## CTHT_0055990 Ribosome biogenesis protein SLX9 in Chaetomium thermophilum [G0SC55]

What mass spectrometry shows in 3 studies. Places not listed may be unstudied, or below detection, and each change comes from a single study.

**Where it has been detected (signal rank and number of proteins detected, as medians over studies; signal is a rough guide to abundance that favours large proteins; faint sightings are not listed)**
cultured cells — no. 3300 of 5000 (1 study)

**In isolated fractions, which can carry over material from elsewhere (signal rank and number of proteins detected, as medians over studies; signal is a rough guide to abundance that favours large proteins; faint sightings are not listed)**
cultured cells, high-molecular-weight SEC fractions — no. 890 of 3000 (1 study)

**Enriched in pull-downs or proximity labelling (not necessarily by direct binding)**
ribosome-pellet fraction of anti-FLAG pull-downs from Chaetomium thermophilum membranes | SND3-TwinStrep/CCDC47-FLAG pull-down vs wild-type control pull-down, both in the ribosome-pellet fraction | quantified only in SND3/CCDC47 pellet (n=4)